== PF3D7_0305100 – Uncharacterized protein, Plasmodium falciparum ==

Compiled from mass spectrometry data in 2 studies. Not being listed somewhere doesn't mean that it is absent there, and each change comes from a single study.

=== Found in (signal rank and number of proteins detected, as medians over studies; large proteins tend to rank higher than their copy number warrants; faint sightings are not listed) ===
• gametocytes: #1200 of 4700 (1 study)
• cultured cells: #2700 of 4100 (1 study)
• asexual blood stage (Plasmodium falciparum with Homo sapiens): #3900 of 5900 (1 study)

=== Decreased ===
• Plasmodium falciparum gametocytes in cultured human red blood cells; GD1 knockout vs wild type, day 5: 2× (n=5)